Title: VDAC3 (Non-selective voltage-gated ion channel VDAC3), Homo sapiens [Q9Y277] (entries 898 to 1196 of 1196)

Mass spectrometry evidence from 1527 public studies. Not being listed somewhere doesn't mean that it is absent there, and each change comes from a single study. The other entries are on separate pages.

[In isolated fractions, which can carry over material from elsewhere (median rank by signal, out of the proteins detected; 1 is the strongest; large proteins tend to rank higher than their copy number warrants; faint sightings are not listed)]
engineered vascular tissue, soluble extract	no. 400 of 8100 (1 study)
NGP cells, plasma membrane	no. 340 of 5500 (1 study)
NALM-6 cells, SMA-resistant membranes	no. 110 of 580 (1 study)
Jurkat cells, SMA-resistant membranes	no. 180 of 1500 (1 study)
kidney organoids, cellular fraction	no. 300 of 4100 (1 study)
retina, RIPA buffer extract	no. 320 of 4600 (1 study)
glomerulus, cellular fraction	no. 230 of 2300 (1 study)
K562 cells, lysosomes	no. 300 of 3700 (1 study)
trophectoderm stem cells, nanovesicles	no. 220 of 2100 (1 study)
activated naive B cells, membranes	no. 83 of 290 (1 study)
blood plasma, extracellular vesicles	no. 250 of 2500 (3 studies, 49 to 260)
foreskin fibroblasts, cytoplasm	no. 380 of 5900 (1 study)
A549 cells, late endosomes (Homo sapiens with Influenza A virus)	no. 430 of 7200 (1 study)
SH-SY5Y cells, cell surface	no. 240 of 2300 (1 study)
KE-37 cells, centrosomes	no. 280 of 3000 (1 study)
SK-N-BE(2)-C cells, plasma membrane	no. 360 of 4900 (1 study)
fibroblasts, mitochondria-enriched membranes	no. 280 of 3100 (1 study)
A549 cells, nucleus	no. 200 of 1500 (1 study)
fibroblasts, mitochondria	no. 250 of 2300 (1 study)
substantia nigra, synaptosomes	no. 170 of 1100 (1 study)
Huh7 cells, polysomes	no. 160 of 990 (1 study)
L363 cells, cell surface	no. 290 of 3000 (1 study)
LAPC-4 cells, extracellular vesicles	no. 400 of 5600 (1 study)
BLaER1 cells, chromatin	no. 370 of 4800 (1 study)
platelets, extracellular vesicles	no. 160 of 810 (1 study)
MIA PaCa-2 cells, membranes	no. 260 of 2300 (1 study)
TOM-1 cells, cell surface	no. 270 of 2300 (1 study)
white matter, extracellular vesicles	no. 330 of 3500 (1 study)
parietal cortex, extracellular matrix	no. 140 of 590 (1 study)
B-ALL cell lines, cell surface	no. 160 of 750 (1 study)
HEK293T cells, mitoribosomes	no. 140 of 580 (1 study)
HEK293 cells, polysome fractions 9-10	no. 320 of 2900 (1 study)
SH-SY5Y cells, plasma membrane	no. 400 of 4600 (1 study)
HEK293 cells, exported nanoparticle-condensate complexes	no. 310 of 2500 (1 study)
RPMI 8226 cells, cell surface	no. 330 of 2900 (2 studies, 290 to 380)
KBM-7 cells, chromatin	no. 360 of 3200 (1 study)
hippocampus, extracellular matrix	no. 140 of 500 (1 study)
HPDE6-C7 cells, cell-derived extracellular matrix	no. 150 of 570 (1 study)
glomerulus, extracellular matrix-enriched fraction	no. 210 of 1100 (1 study)
appendix, lysosome-enriched fraction	no. 300 of 2100 (1 study)
retinal pigment epithelium, mitochondria-enriched fraction	no. 420 of 4100 (1 study)
AMO-1 cells, cell surface	no. 330 of 2600 (3 studies, 260 to 340)
adipocytes, mitochondria	no. 300 of 2000 (1 study)
spinal cord, insoluble fraction	no. 180 of 690 (1 study)
myeloma plasma cells, cell surface	no. 300 of 2000 (1 study)
EBV B lymphoblastoid cells, cell surface	no. 370 of 2700 (1 study)
MCF7 cells, membrane and organelle fraction	no. 300 of 1800 (1 study)
HEK293T cells, gel filtration complex fractions	no. 280 of 1500 (1 study)
frontal cortex, extracellular matrix	no. 220 of 900 (1 study)
Huh7 cells, polysomes (Homo sapiens with Poliovirus)	no. 230 of 990 (1 study)
HIPEC cells, extracellular vesicles	no. 350 of 2200 (1 study)
NLF cells, plasma membrane	no. 490 of 4300 (1 study)
HL-60 cells, nucleus	no. 320 of 1900 (1 study)
BEAS-2B cells, cytoplasm	no. 460 of 3800 (1 study)
liver, microsomes	no. 480 of 3800 (1 study)
SUP-B15 cells, cell surface	no. 380 of 2300 (1 study)
platelets, secretome	no. 340 of 1900 (1 study)
MCF-12F cells, mitochondria	no. 360 of 2100 (1 study)
HEK293 cells, chromatin	no. 540 of 4500 (1 study)
MDA-MB-231 cells, membranes	no. 530 of 4300 (1 study)
BEL-1 cells, cell surface	no. 390 of 2300 (1 study)
pancreatic cancer cell lines, nucleus	no. 430 of 2800 (1 study)
spinal cord, synaptoneurosomes	no. 600 of 5500 (1 study)
brain microvessels, microvessels	no. 330 of 1600 (1 study)
vascular smooth muscle cells, extracellular vesicles	no. 520 of 3900 (1 study)
virions (Human betaherpesvirus 5 with Homo sapiens)	no. 440 of 2800 (1 study)
virions (Zaire ebolavirus with Homo sapiens)	no. 480 of 3300 (1 study)
kidney tubulointerstitium, extracellular matrix-enriched fraction	no. 340 of 1500 (1 study)
K562 cells, NP-40-soluble fraction	no. 630 of 5400 (1 study)
U2OS cells, chromatin	no. 570 of 4400 (2 studies, 66 to 1100)
brain microvascular endothelial cells, extracellular vesicles	no. 460 of 2900 (1 study)
ARH-77 cells, cell surface	no. 430 of 2500 (1 study)
ARPE-19 cells, late endosomes	no. 430 of 2400 (1 study)
adipocytes, extracellular vesicles	no. 270 of 920 (1 study)
HCT116 cells, nucleus	no. 490 of 3100 (4 studies, 390 to 650)
HEK293 cells, polysome fractions 11-20	no. 420 of 2300 (1 study)
Huh7 cells, polysomes (Homo sapiens with Zika virus)	no. 280 of 960 (1 study)
HEK293 cells, soluble fraction	no. 590 of 4300 (1 study)
H1299 cells, nuclear inclusions	no. 520 of 3300 (1 study)
Jurkat cells, extracellular vesicles	no. 620 of 4600 (1 study)
umbilical vein endothelial cells, mitochondria (Homo sapiens with Acinetobacter baumannii)	no. 460 of 2600 (1 study)
fibroblasts, organelles	no. 750 of 6700 (1 study)
A549 cells, early endosomes (Homo sapiens with Influenza A virus)	no. 800 of 7400 (1 study)
fibroblasts, organelles (Homo sapiens with Murine respirovirus)	no. 760 of 6700 (1 study)
iPSC-derived cortical neurons, insoluble fraction	no. 530 of 3200 (1 study)
prefrontal cortex, large extracellular vesicles	no. 300 of 1100 (1 study)
T128 cells, cell surface	no. 500 of 2800 (1 study)
bronchial epithelial cells, mucus	no. 600 of 4000 (1 study)
U2OS cells, nucleus	no. 470 of 2300 (2 studies, 160 to 790)
SU-DHL-5 cells, chromatin	no. 580 of 3400 (1 study)
myoblasts, membranes	no. 550 of 3000 (1 study)
KOPN-8 cells, cell surface	no. 480 of 2100 (1 study)
MRC-5 cells, membranes	no. 550 of 2800 (1 study)
SK-BR-3 cells, membranes	no. 520 of 2500 (1 study)
KM12L4a cells, culture medium	no. 550 of 2700 (1 study)
HCT116 cells, cytoplasm	no. 550 of 2700 (1 study)
16HBE14o- cells, microvesicles (Homo sapiens with Mycobacteroides abscessus)	no. 730 of 4500 (1 study)
Caco-2 cells, membranes	no. 560 of 2600 (1 study)
NCI-H358 cells in decellularized lung scaffold, extracellular matrix extract (Homo sapiens with Rattus norvegicus)	no. 600 of 3000 (1 study)
urine, extracellular vesicles	no. 520 of 2300 (2 studies, 330 to 720)
liver, RIPA-soluble fraction	no. 520 of 2200 (1 study)
HEK293T cells, FUS droplets	no. 540 of 2400 (1 study)
T47D cells, mitochondria	no. 510 of 2100 (1 study)
C-33 A cells, cytoplasm	no. 540 of 2300 (1 study)
liver, low-speed pellet	no. 670 of 3600 (1 study)
Jurkat cells, nucleus	no. 490 of 1900 (1 study)
apoptotic bodies, extracellular vesicles	no. 540 of 2200 (1 study)
SEM cells, cell surface	no. 550 of 2400 (1 study)
REH cells, cell surface	no. 540 of 2300 (1 study)
plasma cells, cell surface	no. 700 of 3500 (1 study)
MDA-MB-231 cells, mitochondria	no. 540 of 2100 (1 study)
IMR-90 cells, soluble fraction	no. 1000 of 7100 (1 study)
Huh7 cells, cytoplasm	no. 920 of 5700 (1 study)
ARPE-19 cells, early endosomes	no. 620 of 2600 (1 study)
K562 cells, lysosomal insoluble fraction	no. 760 of 3600 (1 study)
PC-3 cells, extracellular vesicles	no. 780 of 3600 (1 study)
HIPEC cells, extracellular vesicles (Homo sapiens with Human betaherpesvirus 5)	no. 620 of 2300 (1 study)
N/TERT keratinocytes, cell surface	no. 710 of 2800 (1 study)
pancreatic cancer cell lines, cell surface	no. 810 of 3600 (1 study)
fibroblasts, nucleus	no. 1100 of 6600 (1 study)
RPE1 cells, DNA-protein cross-links	no. 640 of 2200 (1 study)
fibroblasts, nucleus (Homo sapiens with Murine respirovirus)	no. 1200 of 6600 (1 study)
PNT2 cells, membranes	no. 840 of 3000 (1 study)
NB-EBC1 cells, plasma membrane	no. 1100 of 5000 (1 study)
HEK293 cells, nucleoplasm	no. 990 of 4000 (1 study)
BEAS-2B cells, nucleus	no. 990 of 3600 (1 study)
HEK293T cells, microsomes	no. 1400 of 6400 (1 study)
PC-3 cells, membranes	no. 1200 of 4600 (1 study)
nasal epithelial cells, mucus	no. 1200 of 4000 (1 study)
HEK293F cells, cytoplasm	no. 1400 of 5700 (1 study)
RPE1 cells, chromatin	no. 1300 of 4600 (1 study)

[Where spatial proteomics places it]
mitochondrion	U2OS cells, NCI-H1568 cells, NCI-H1975 cells, NCI-H2009 cells, NCI-H727 cells, Flp-In 293 cells, MRC-5 cells, fibroblasts, HEK293 cells, THP-1 cells, iNeurons, iPSC-CMs, A549 cells

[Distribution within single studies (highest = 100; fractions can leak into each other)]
BT-549 cells 100, HCC1954 cells 76, HCC1187 cells 66, HCC1569 cells 60, down to HCC70 cells 29
HCC1599 cells 100, BT-549 cells 87, SUM185PE cells 87, HCC2157 cells 78, down to MDA-MB-468 cells 54
cortical neurons 100, induced pluripotent stem cells 32, neural progenitor cells 31
RKO cells 100, induced pluripotent stem cells 42, HT-29 cells 19
BV-173 cells cell surface 100, RS4;11 cells cell surface 59, TOM-1 cells cell surface 57, SUP-B15 cells cell surface 34, down to KOPN-8 cells cell surface 19
HL-60 cells 100, KG-1 cells 99, MOLM-13 cells 77, MV4-11 cells 64, down to SET-2 cells 21
SH-4 cells 100, SK-MEL-1 cells 84, SK-MEL-3 cells 68, G-361 cells 59, down to A375 cells 29
SU.86.86 cells 100, KYSE-270 cells 94, COR-L24 cells 86, TT cells 34
Hs 766T cells 100, AsPC-1 cells 72, MIA PaCa-2 cells 61, PL45 cells 44
foreskin fibroblasts 100, 2102Ep cells 57, embryonic stem cells 47
NUGC cells 100, HFE cells 55, MKN cells 43
fractions of trophectoderm stem cells: nanovesicles 100, whole 39, extracellular vesicles 23
PLC/PRF/5 cells 100, Huh7 cells 99, HuH-1 cells 75, HepG2 cells 75, down to HuH-6 cells 38
HPAC cells 100, AsPC-1 cells 83, MIA PaCa-2 cells 66, SW1990 cells 52, down to PANC-1 cells 23
PLC/PRF/5 cells 100, Huh7 cells 100, HuH-1 cells 76, PH5CM-LTb1 cells 75, down to Huh-6 cells 38
NIH:OVCAR-3 cells 100, JHOC-5 cells 90, IGROV1 cells 65, SK-OV-3 cells 59, down to ES-2 cells 41
bone marrow reticulocytes 100, reticulocytes 10
MCF10A cells 100, BT-549 cells 86, MDA-MB-231 cells 30
fractions of MDA-MB-231 cells: motile vesicles 100, large extracellular vesicles 79, blebbisomes 46, small extracellular vesicles 1

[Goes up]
22Rv1 prostate cancer cells vs benign RWPE-1 cells, both in MEM — human 22Rv1 prostate cancer cells vs human RWPE-1 benign prostate epithelial cells — 2.2x (n=3)
auranofin vs untreated control — human A375 melanoma cells — 1.6x (n=3)
tunicamycin vs untreated, in parental cells — human A375 melanoma cells — quantified only in parental tunicamycin (n=3, technical repeats)
actinomycin D + nutlin-3a vs untreated — human A549 lung carcinoma cells (lysate) — 2x (n=3)
ARDS vs healthy control — sorted CD14++CD16- classical blood monocytes of adults — 2.4x (n=4)
adipogenic differentiation (14 days) vs undifferentiated — human bone marrow-derived mesenchymal stromal cells expanded in culture — 2.6x (n=5)
bone marrow (immature) reticulocytes vs circulating reticulocytes — human bone marrow reticulocytes vs human circulating reticulocytes isolated from peripheral blood — 9.4x (n=4)
paraquat (100 µM, 24 h) vs untreated — primary human brain microvascular endothelial cells — 2x (n=3)
neurons vs neural progenitor cells — cortical neurons differentiated from human induced pluripotent stem cells vs neural progenitor cells differentiated from human induced pluripotent stem cells — 3.2x (n=6)
cysteine vs untreated — human cultured cells — 1.7x (n=3)
30 days of differentiation vs undifferentiated stem cells — human neocortex-derived neuroepithelial stem cell cultures — 2.3x (n=3)
60 days of differentiation vs undifferentiated stem cells — human neocortex-derived neuroepithelial stem cell cultures — 2.4x (n=3)
90 days of differentiation vs undifferentiated stem cells — human neocortex-derived neuroepithelial stem cell cultures — 1.9x (n=3)
120 days of differentiation vs undifferentiated stem cells — human neocortex-derived neuroepithelial stem cell cultures — 2.3x (n=2)
rosiglitazone vs solvent control — adipocytes differentiated in culture from stromal vascular fraction cells of human subcutaneous adipose tissue — 2.4x (n=7)
YRDC knockdown vs control knockdown, both in high threonine medium — human GSC456 glioblastoma stem cells — 1.7x (n=4)
gefitinib-resistant HCC827/GR vs parental HCC827 — human HCC827 lung adenocarcinoma cells — 2.2x (n=3)
vaccinia virus infection (18 h) vs mock — human HFFF-TERT fibroblasts, cell-surface glycoprotein enrichment — 1.8x (n=2)
venetoclax-azacitidine resistant subline vs parental — human HL-60 acute myeloid leukemia cells — 2x (n=4)
MERS-CoV infection (24 h) vs mock — human Huh7 hepatoma cells — 1.4x (n=3)
day 7 vs day 0 of differentiation — human imBMEP-A immortalized bone marrow erythroid progenitor cells — 1.7x (n=8)
replicative senescent vs proliferative, both ATP-supplemented — NP-40-insoluble fraction of human IMR90 lung fibroblasts — 2.1x (n=4)
Ngn2-induced neurons (18 days) vs hiPSCs — human hiPSC-derived Ngn2-induced neurons vs human hiPSCs — 3.5x (n=2)
day 8 vs day 0 of neuronal differentiation — H9 human embryonic stem cells differentiating into induced neurons by NGN2 induction — 1.5x (n=2)
day 10 vs day 0 of neuronal differentiation — H9 human embryonic stem cells differentiating into induced neurons by NGN2 induction — 1.6x (n=2)
day 12 vs day 0 of neuronal differentiation — H9 human embryonic stem cells differentiating into induced neurons by NGN2 induction — 1.5x (n=2)
9 days of differentiation vs undifferentiated iPSCs — human iPSC-derived NGN2-induced glial-free excitatory neurons (igNeurons) differentiated from iPSCs — 2.5x (n=3)
day 40 neurons vs undifferentiated iPSCs — human iPSC-derived NGN2-induced glial-free excitatory neurons (igNeurons) differentiated from iPSCs — 7.2x (n=3)
day 7 of neuronal induction vs undifferentiated iPSCs — human iPSC-derived cells carrying doxycycline-inducible NGN2, cultured feeder-free — 2.1x (n=3)
day 14 of neuronal induction vs undifferentiated iPSCs — human iPSC-derived cells carrying doxycycline-inducible NGN2, cultured feeder-free — 2.7x (n=3)
aneurysm tissue without thrombus vs control aorta — infrarenal abdominal aorta tissue from human adults — 4.7x (n=5)
day 60 vs day 5 of maturation, wild type — human iPSC-derived cardiomyocytes — 5.2x (n=3)
day 60 vs day 5 of maturation, cTnC D65A mutant — human iPSC-derived cardiomyocytes — 2x (n=3)
day 17 of differentiation vs day 0 — human induced pluripotent stem cells differentiated into keratinocytes in culture — 1.8x (n=5)
day 3 of neuronal differentiation vs undifferentiated iPSCs — human KOLF2.1J iPSCs differentiated into neurons in culture — 1.7x (n=5)
day 7 of neuronal differentiation vs undifferentiated iPSCs — human KOLF2.1J iPSCs differentiated into neurons in culture — 3.3x (n=5)
day 10 of neuronal differentiation vs undifferentiated iPSCs — human KOLF2.1J iPSCs differentiated into neurons in culture — 3x (n=5)
day 14 of neuronal differentiation vs undifferentiated iPSCs — human KOLF2.1J iPSCs differentiated into neurons in culture — 3.5x (n=5); this study has 2 more such comparisons
day 5 vs day 0 of doxycycline-induced NGN3 differentiation — human NGN3-inducible iPSC-derived neurons (NGN3m line) differentiated in culture — 1.9x (n=3)
day 5 vs day 3 of doxycycline-induced NGN3 differentiation — human NGN3-inducible iPSC-derived neurons (NGN3m line) differentiated in culture — 1.9x (n=3)
day 4 of differentiation vs day 0 iPSCs — human Ff-I01 iPSCs differentiated into hepatocyte-like cells in 2D culture — 1.6x (n=2)
day 7 of differentiation vs day 0 iPSCs — human Ff-I01 iPSCs differentiated into hepatocyte-like cells in 2D culture — 2.1x (n=3)
day 9 of differentiation vs day 0 iPSCs — human Ff-I01 iPSCs differentiated into hepatocyte-like cells in 2D culture — 2x (n=3)
day 11 of differentiation vs day 0 iPSCs — human Ff-I01 iPSCs differentiated into hepatocyte-like cells in 2D culture — 2.2x (n=3); this study has 3 more such comparisons
activation for 18 h vs unstimulated — human Jurkat T cells — 1.6x (n=3)
PMA vs untreated, in SNORD91A-inactivated cells — human K562 cells with SNORD91A gene inactivated — 1.5x (n=4)
chromophobe renal cell carcinoma tumour vs adjacent healthy kidney tissue — adjacent non-tumour kidney tissue from patients with chromophobe renal cell carcinoma — 1.8x (n=10)
day 34 vs day 22 of differentiation — kidney organoids differentiated from human induced pluripotent stem cells — 1.8x (n=3)
differentiation day 1 (24 h) vs proliferating myoblasts (day -1) — immortalized human KM155C25 skeletal muscle satellite cells — 1.4x (n=3)
differentiation day 2 (48 h) vs proliferating myoblasts (day -1) — immortalized human KM155C25 skeletal muscle satellite cells — 1.4x (n=3)
differentiation day 3 (72 h) vs proliferating myoblasts (day -1) — immortalized human KM155C25 skeletal muscle satellite cells — 1.5x (n=3)
differentiation day 4 (96 h) vs proliferating myoblasts (day -1) — immortalized human KM155C25 skeletal muscle satellite cells — 1.6x (n=3)
severe alcohol-related hepatitis vs healthy liver — RIPA-insoluble protein fraction of human liver tissue — 2x (n=11)
severe alcohol-related hepatitis vs alcohol-related cirrhosis — RIPA-insoluble protein fraction of human liver tissue — 1.9x (n=11)
LNCaP prostate cancer cells vs benign RWPE-1 cells, both in MEM — human LNCaP prostate cancer cells vs human RWPE-1 benign prostate epithelial cells — 1.9x (n=3)
compound T (48 h) vs DMSO — human LNCaP cells — 1.8x (n=3)
fibrotic honeycomb airways vs non-fibrotic control airways — airway cells laser-microdissected from human lung tissue sections — 1.6x (n=6)
large cell neuroendocrine carcinoma vs adenocarcinoma — early-stage non-small cell lung cancer tumours — 2.6x (n=10)
palbociclib (7 days) vs DMSO, in serum-containing medium — human MDA-MB-231 breast cancer cells — 1.4x (n=2)
100 nM crenolanib vs DMSO control — human MOLM-14 acute myeloid leukemia cells — 1.4x (n=3)
crenolanib plus HPI-1 combination vs DMSO control — human MOLM-14 acute myeloid leukemia cells — 1.3x (n=3)
differentiation medium vs proliferation medium — immortalized human skeletal muscle cells (7304.1 line) in differentiation medium vs immortalized human skeletal muscle cells (7304.1 line) in proliferation medium — quantified only in differentiated control (n=3)
day 10 vs day 1 of differentiation, with IGF1 — primary human myotubes differentiated in culture from skeletal muscle myoblasts in serum-free medium — 2x (n=4)
day 21 neural stem cells vs day 0 iPSCs — 3D neural stem cell spheroids derived from human SBAD2 iPSCs by neural induction vs human SBAD2 induced pluripotent stem cells — 1.8x (n=5)
day 120 vs day 40 in hSYN1::dTomato+ neurons — hSYN1::dTomato-positive cells FACS-sorted from telencephalic organoids grown from human H9 dual reporter stem cells — 1.5x (n=3)
RMC-7977 (168 h) vs DMSO — human PANC-1 pancreatic cancer cells — 1.8x (n=3)
pancreatoblastoma vs normal — formalin-fixed paraffin-embedded pancreas tissue from people — 1.6x (n=9)
500 nM brequinar (7 days) vs DMSO — human PaTu-8902 pancreatic cancer cells — 1.7x (n=3)
5 uM brequinar (7 days) vs DMSO — human PaTu-8902 pancreatic cancer cells — 1.7x (n=3)
5 uM brequinar (24 h) vs DMSO — human PaTu-8988T pancreatic cancer cells — 1.4x (n=3)
day 8 vs day 0 of neuronal induction, 3D culture — human ReNcell neural stem cells differentiated into neurons — 1.3x (n=2)
day 18 vs day 0 of neuronal induction, 3D culture — human ReNcell neural stem cells differentiated into neurons — 1.4x (n=2)
retinoic acid in 10% FBS for 6 days vs undifferentiated — human SH-SY5Y neuroblastoma cells — 2.2x (n=3)
2 days after wounding vs 1 day after wounding — full-thickness skin biopsies from leg wounds of healthy older adults — 1.6x (n=14)
sham-irradiated cultures at 7 days vs 1 day — 3D aggregates of human embryonic stem cell-derived cardiomyocytes (H9 line), 60 days old — 1.7x (n=5)
MVA infection (12 h) vs mock-infected (12 h) — PMA-differentiated human THP-1 macrophages — 1.5x (n=2)
MVA infection with cytosine arabinoside (12 h) vs mock-infected (12 h) — PMA-differentiated human THP-1 macrophages — 1.4x (n=2)
PMA-differentiated M0 macrophages vs undifferentiated THP-1 monocytes — PMA-differentiated human THP-1 macrophages vs human THP-1 cells — 1.5x (n=3)

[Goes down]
EBV infection (2 days) vs uninfected — primary B cells isolated from human peripheral blood and cultured — 1.3x (n=3)
hESC-macrophage engraftment vs no macrophages, day 3 — engineered cardiac microtissues from human embryonic stem cell-derived cardiomyocytes and fibroblasts — 1.5x (n=7)
CSC-enriched spheroids in serum-free 3D culture vs adherent parental cells in serum-containing medium — human HCT116 colorectal cancer cells — 1.9x (n=3)
LYSET knockout vs wild type — lysosomes purified from human HEK293T cells — 1.8x (n=3)
HNF4A DNA-binding domain deletion vs wild type, at day 9 — hepatic progenitor cells (day 9 of differentiation) derived from human embryonic stem cells — 2.1x (n=4)
HNF4A DNA-binding domain deletion vs wild type, at day 16 — immature hepatocytes (day 16 of differentiation) derived from human embryonic stem cells — 2.6x (n=4)
25 µM mitragynine (24 h) vs DMSO vehicle — human HT-29 colorectal adenocarcinoma cells — 1.8x (n=5)
50 µM mitragynine (24 h) vs DMSO vehicle — human HT-29 colorectal adenocarcinoma cells — 1.6x (n=5)
poliovirus (4 h) vs mock — polysomes isolated from human Huh7 cells — 1.9x (n=3)
pro-fibrotic conditions (no bFGF, higher seeding density) vs control (bFGF) — decellularized extracellular matrix deposited by iPSC-derived cardiac fibroblasts — 2.6x (n=3)
chronic BRAF-inhibitor resistant vs parental, both DMSO-treated — human K029A melanoma cells — 1.7x (n=3)
CL1-5 cell line vs CL1-0 cell line — membrane proteins from human lung adenocarcinoma cell lines — 2.2x (n=3)
co-culture with neural progenitor cells vs spheroids alone — human MCF-7 breast cancer cells FACS-sorted from 3D spheroids — 2.3x (n=4)
hypoxia (1% O2) vs normoxia — mitochondria isolated from human MCF-7 cells — 2.3x
MDA-MB-231 triple-negative breast cancer cells vs non-tumorigenic MCF-10A cells — human MDA-MB-231 breast cancer cells vs human MCF-10A breast epithelial cells — 3.3x (n=9)
formalin-fixed paraffin-embedded vs fresh frozen preservation — WHO grade I meningioma tumour tissue from patients — 2x (n=8)
hydroxychloroquine vs water control — human MIA PaCa-2 pancreatic cancer cells — 2.1x (n=3)
pomalidomide (24 h) vs DMSO — human MM.1S multiple myeloma cells — 1.5x (n=2)
100 nM crenolanib vs DMSO control — extracellular vesicles secreted by human MOLM-14 acute myeloid leukemia cells — 1.6x (n=3)
10 nM crenolanib plus 50 nM HPI-1 vs DMSO control — extracellular vesicles secreted by human MOLM-14 acute myeloid leukemia cells — 1.5x (n=3)
STAU1 knockdown vs control — human RD embryonal rhabdomyosarcoma cells — 1.7x (n=3)
48 h after enzymatic dissociation vs undissociated monolayer — human induced pluripotent stem cell-derived retinal pigment epithelium monolayers — 1.4x (n=3)
primary ciliary dyskinesia vs cystic fibrosis before therapy — sputum of adults and adolescents — 1.6x (n=29)

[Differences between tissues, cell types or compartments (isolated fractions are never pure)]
embryonal carcinoma cells vs foreskin fibroblasts — Homo sapiens — 1.6x lower (n=3)
late vs early endosomes, infected without amphotericin B — Homo sapiens A549 cells — 2.5x higher (n=3)
density fraction 4 (endo-lysosomal-enriched EVs) vs fraction 1 (plasma membrane-enriched EVs) — extracellular vesicles isolated by density gradient from postmortem brain tissue of individuals with Alzheimer's disease — 4.5x higher (n=8)
density fraction 7 (mitochondria-enriched EVs) vs fraction 4 (endo-lysosomal-enriched EVs) — extracellular vesicles isolated by density gradient from postmortem brain tissue of individuals with Alzheimer's disease — 13x higher (n=8)
density fraction 8 vs fraction 1 — extracellular vesicles isolated by density gradient from postmortem brain tissue of individuals with Alzheimer's disease — 94x higher (n=5)
membrane/organelle fraction vs cytosol, resting cells — Homo sapiens CD4+ T cells — 7.8x higher (n=3)
cortical plate vs ventricular zone — microdissected layers of human developing neocortex — 2.3x higher (n=4, technical repeats)
nucleus vs cytoplasm in mock-infected cells — Homo sapiens cultured cells — 4.8x higher (n=4)
embryonic stem cells vs foreskin fibroblasts — Homo sapiens — 2.1x lower (n=3)
FOXJ1-positive vs FOXJ1-negative epithelium — laser-microdissected epithelial cells from human fallopian tube lesions and high-grade serous carcinoma — 1.7x higher (n=25)
nuclear vs cytoplasmic fraction, mock-infected — Homo sapiens foreskin fibroblasts — 6x higher (n=3)
nuclear fraction vs cytoplasmic fraction — Homo sapiens HEK293F cells — 8.8x higher (n=4)
microsomes vs cell lysate — human HEK293T cells expressing cleavable epitope-tagged REEP5 — 2x lower (n=3)
microsomes vs cell lysate — human HEK293T cells expressing cleavable epitope-tagged SEC61b — 1.9x lower (n=3)
HT-29 cells vs iPSCs — Homo sapiens — 2.1x lower (n=3)
HUVECs vs iPSCs — Homo sapiens — 1.8x higher (n=3)
30,000 g pellet vs 10,000 g pellet — extracellular vesicles from conditioned medium of human Jurkat cells — 3.2x lower (n=3)
100,000 g pellet vs 10,000 g pellet — extracellular vesicles from conditioned medium of human Jurkat cells — 10x lower (n=3)
KURAMOCHI vs NIHOVCAR3 cells — Homo sapiens — 2.2x lower (n=6)
liver sinusoidal endothelial cells vs hepatocytes — Homo sapiens — 2x lower (n=3)
MoVes vs small EVs — extracellular vesicles from human MDA-MB-231 breast cancer cells — 360x higher (n=3)
hSYN1::dTomato+ neurons vs SOX2::EGFP+ progenitors at day 40 — Homo sapiens — 1.4x higher (n=3)
hSYN1::dTomato+ neurons vs SOX2::EGFP+ progenitors at day 60 — Homo sapiens — 1.7x higher (n=3)
hSYN1::dTomato+ neurons vs SOX2::EGFP+ progenitors at day 90 — Homo sapiens — 1.8x higher (n=3)
hSYN1::dTomato+ neurons vs SOX2::EGFP+ progenitors at day 120 — Homo sapiens — 2x higher (n=3)
stroma vs tumor epithelium — Homo sapiens — 2.2x lower (n=15)
RKO cells vs iPSCs — Homo sapiens — 2.3x higher (n=3)
type II vs type I fibers, before training — Homo sapiens skeletal muscle — 1.7x lower (n=12)
type II vs type I fibers, before training — Homo sapiens skeletal muscle — 1.6x lower (n=12)
small membrane-bound remnants vs cell lysate — human SW480 colorectal cancer cells — quantified only in SW480 lysate (n=3)
small membrane-bound remnants vs cell lysate — human SW620 colorectal cancer cells — 3.9x lower (n=3)
extruded nanovesicles vs whole cell lysate — Homo sapiens trophectoderm stem cells — 2x higher (n=5)
extracellular vesicles vs whole cell lysate — Homo sapiens trophectoderm stem cells — 1.6x lower (n=6)
type 2 vs type 1 fibres, before training — Homo sapiens — 1.7x lower (n=4)
white matter vs cortex in control brain — laser-microdissected formalin-fixed post-mortem human brain tissue — 3.1x lower (n=3)

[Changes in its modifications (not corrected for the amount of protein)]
K109 acetylation (Q9Y277): HDAC3 knockout with catalytically inactive HDAC3 vs wild type — human HAP1 cells — 1.4x lower (n=3)
K110 ubiquitylation (GlyGly on lysine) (Q9Y277): atrial fibrillation vs sinus rhythm — left atrial appendage tissue of patients undergoing cardiac valve surgery — 2.2x higher (n=3)
K163 acetylation (Q9Y277): HDAC3 knockout with catalytically inactive HDAC3 vs wild type — human HAP1 cells — 1.5x lower (n=3)
K163 ubiquitylation (GlyGly on lysine) (Q9Y277): atrial fibrillation vs sinus rhythm — left atrial appendage tissue of patients undergoing cardiac valve surgery — 2.4x higher (n=3)
K224 acetylation (Q9Y277): HDAC3 knockout with catalytically inactive HDAC3 vs wild type — human HAP1 cells — 1.5x lower (n=3)
K61 acetylation (Q9Y277): HDAC3 knockout with catalytically inactive HDAC3 vs wild type — human HAP1 cells — 1.8x lower (n=3)
T4 phosphorylation (Q9Y277): 10% serum (10 min) vs untreated — human cardiac myocytes (HCM) in culture — 60x lower (n=4)
T4 phosphorylation (Q9Y277): 10% serum (10 min) vs untreated — human DLD-1 cells — 2.1x lower (n=4)
T4 phosphorylation (Q9Y277): 10% serum (10 min) vs untreated — human ML-1 cells — 1.7x lower (n=4)
T4 phosphorylation (Q9Y277): USP7 inhibitor (2 h) vs untreated — human retinal pigment epithelial cells — 1.3x lower (n=3)
T4 phosphorylation (Q9Y277): kinase-dead DYRK1A(K188R)-SFB vs wild-type DYRK1A-SFB overexpression — human RPE-1 retinal pigment epithelial cells — 1.5x lower (n=4)
Y67 phosphotyrosine (Q9Y277): ETC-159 (56 h) vs vehicle — orthotopic xenograft tumours of human HPAF-II pancreatic cancer cells in NSG mice — 1.6x lower (n=5)